Title: Schizosaccharomyces pombe Protein app1 (app1)

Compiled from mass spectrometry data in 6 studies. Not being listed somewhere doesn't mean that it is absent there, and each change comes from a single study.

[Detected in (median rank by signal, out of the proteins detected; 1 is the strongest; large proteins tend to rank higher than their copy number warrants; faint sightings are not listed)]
* cultured cells | rank 1100 of 2400 (4 studies, 330 to 1600)

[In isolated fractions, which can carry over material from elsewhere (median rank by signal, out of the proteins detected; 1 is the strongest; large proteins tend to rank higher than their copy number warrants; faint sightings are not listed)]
* cultured cells, culture medium | rank 460 of 2800 (1 study)

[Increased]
* thiamine (3 h, slp1 repression) vs no thiamine (3 h) — fission yeast p41-nmt1:slp1 cells grown in EMM — 1.5x (n=4)
* thiamine (4 h, slp1 repression) vs 0 h — fission yeast p41-nmt1:slp1 cells grown in EMM — 1.7x (n=4)
* thiamine (5 h, slp1 repression) vs 0 h — fission yeast p41-nmt1:slp1 cells grown in EMM — 1.7x (n=4)
* thiamine (6 h, slp1 repression) vs 0 h — fission yeast p41-nmt1:slp1 cells grown in EMM — 1.6x (n=4)
* phosphate-free medium for 4 h vs before starvation — Schizosaccharomyces pombe whole-cell lysates — 1.4x
* phosphate-free medium for 8 h vs before starvation — Schizosaccharomyces pombe whole-cell lysates — 1.8x
* phosphate-free medium for 12 h vs before starvation — Schizosaccharomyces pombe whole-cell lysates — 1.8x
* phosphate-free medium for 24 h vs before starvation — Schizosaccharomyces pombe whole-cell lysates — 1.8x